# LOC100170238, tryptophan synthase, Zea mays

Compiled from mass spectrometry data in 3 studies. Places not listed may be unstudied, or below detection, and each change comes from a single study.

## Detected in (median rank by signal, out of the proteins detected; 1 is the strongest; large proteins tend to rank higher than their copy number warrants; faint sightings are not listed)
root; rank 1000 of 2200 (1 study)
leaf; rank 950 of 1500 (1 study)

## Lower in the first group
drought (10 days) vs well-watered, in inbred B73 — RuBisCO-depleted leaf extracts of maize inbred B73 — 1.9x (n=3)
PEG osmotic stress vs control in tolerant line — leaves of popcorn maize seedlings of the osmotic-tolerant inbred line 1824-2 — 1.6x (n=3)
PEG osmotic stress vs control in sensitive line — leaves of popcorn maize seedlings of the osmotic-sensitive inbred line 1877-3 — 2.3x (n=3)